## Arabidopsis thaliana Germin-like protein subfamily 3 member 3 (GER3)

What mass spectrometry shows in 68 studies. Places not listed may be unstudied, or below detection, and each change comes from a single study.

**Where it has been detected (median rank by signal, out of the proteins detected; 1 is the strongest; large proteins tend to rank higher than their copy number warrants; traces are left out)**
shoot — no. 160 of 4100 (6 studies, 11 to 230)
mature pollen — no. 180 of 3700 (1 study)
leaf — no. 240 of 2300 (16 studies, middle half 120 to 530)
seedling — no. 310 of 3800 (20 studies, middle half 130 to 500)
seedling (Arabidopsis thaliana with Actinacidiphila bryophytorum) — no. 320 of 2400 (1 study)
whole plant — no. 460 of 4600 (5 studies, 24 to 570)
rosette — no. 380 of 3100 (4 studies, 170 to 420)
seedling (Arabidopsis thaliana with Actinacidiphila cocklensis) — no. 340 of 2400 (1 study)
root — no. 1400 of 6600 (3 studies, 340 to 3500)
leaf epidermis (Arabidopsis thaliana with Fusarium graminearum) — no. 1900 of 3600 (1 study)
leaf epidermis — no. 2000 of 3700 (1 study)
seed — no. 4600 of 7800 (1 study)

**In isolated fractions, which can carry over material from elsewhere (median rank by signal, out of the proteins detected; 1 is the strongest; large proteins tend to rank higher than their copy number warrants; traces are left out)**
rosette, apoplast — no. 4 of 820 (1 study)
leaf, cell wall — no. 8 of 2300 (1 study)
leaf apoplast, apoplastic fluid — no. 26 of 1400 (2 studies, 19 to 34)
leaf apoplast, apoplastic fluid (Arabidopsis thaliana with Albugo laibachii) — no. 34 of 2000 (1 study)
leaf nuclei, nuclear extract — no. 30 of 1600 (1 study)
leaf apoplast, apoplastic fluid (Arabidopsis thaliana with Albugo candida) — no. 47 of 2000 (1 study)
leaf, plasmodesmata — no. 24 of 150 (1 study)
leaf, apoplastic fluid — no. 76 of 1300 (1 study)
seedling, culture medium — no. 85 of 950 (2 studies, 15 to 160)
seedling, heat-stable proteome — no. 150 of 650 (1 study)
shoot, thylakoids — no. 300 of 2600 (1 study)
seedling-fungus co-culture, culture medium (Arabidopsis thaliana with Trichoderma harzianum) — no. 150 of 560 (1 study)
inflorescence, nuclei-enriched extract — no. 670 of 3200 (1 study)

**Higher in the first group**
cold (5 °C, 7 days) at low light vs 20 °C at standard light, both with dexamethasone [leaves of hydroponically grown Arabidopsis thaliana Col-0 wild-type plants]: 2.1-fold
24 h white light vs 0 h (etiolated) [whole seedlings of Arabidopsis thaliana Col-0 grown 3 days in the dark]: 3-fold (n=3)
48 h white light vs 0 h (etiolated) [whole seedlings of Arabidopsis thaliana Col-0 grown 3 days in the dark]: 4.4-fold (n=3)
72 h white light vs 0 h (etiolated) [whole seedlings of Arabidopsis thaliana Col-0 grown 3 days in the dark]: 3.7-fold (n=3)
96 h white light vs 0 h (etiolated) [whole seedlings of Arabidopsis thaliana Col-0 grown 3 days in the dark]: 3.2-fold (n=3)

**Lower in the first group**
cold acclimation vs non-acclimated [apoplastic cell wall-associated proteins extracted with CaCl2 from rosettes of Arabidopsis thaliana accession N14]: 1.7-fold (n=4)
bpg2 mutant with heterozygous uS10c deletion vs wild type [3-day-old Arabidopsis thaliana seedlings]: 1.5-fold (n=3)
150 mM NaCl for 2 days vs untreated, in Col-0 [seedlings of Arabidopsis thaliana Col-0]: 2.1-fold (n=3)
150 mM NaCl for 2 days vs untreated, in bes1-D [seedlings of Arabidopsis thaliana bes1-D mutant]: 2.3-fold (n=3)
rof1 rof2 double mutant vs wild type, both after heat acclimation at 37 °C [rof1 rof2 double mutant Arabidopsis thaliana seedlings vs wild-type Arabidopsis thaliana seedlings]: 2.1-fold (n=3)
lincomycin vs untreated, in Col-0 [6-day-old Arabidopsis thaliana Col-0 seedlings]: 13-fold (n=3)
proUBQ10::sfGFP-MfnG (OMY-producing) vs wild type [shoots of 14-day-old Arabidopsis thaliana seedlings grown on MS Gelzan plates]: 1.7-fold (n=3)
carbon starvation vs control with carbon [Arabidopsis thaliana Col-0 plants]: 1.9-fold (n=4)
nitrogen starvation vs control with nitrogen [Arabidopsis thaliana Col-0 plants]: 3.5-fold (n=4)
carbon starvation vs control with carbon, in atg5 knockout [Arabidopsis thaliana plants]: 1.6-fold (n=4)
nitrogen starvation vs control with nitrogen, in atg5 knockout [Arabidopsis thaliana plants]: 5.7-fold (n=4); this study has 4 more such comparisons

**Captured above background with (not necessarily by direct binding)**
MKK1-TurboID pull-down vs TurboID alone [streptavidin-enriched biotinylated proteins from aerial parts of estradiol-induced transgenic Arabidopsis thaliana plants]: 5.6-fold (n=3)
AtGRP7 RNA bait pull-down vs empty beads [AtGRP7 RNA-bait pull-downs from nuclear protein extract of Arabidopsis thaliana seedlings vs empty-bead pull-downs from nuclear protein extract of Arabidopsis thaliana seedlings]: 4.7-fold (n=4)
AP-3β-GFP pull-down vs GFP alone [anti-GFP pull-downs from 7-day-old Arabidopsis thaliana seedlings expressing AP-3β-GFP vs anti-GFP pull-downs from 7-day-old Arabidopsis thaliana seedlings expressing GFP]: 2.1-fold (n=2)

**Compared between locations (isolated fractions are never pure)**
purified trichomes vs trichome-depleted leaf [Arabidopsis thaliana]: 5.1-fold lower (n=4)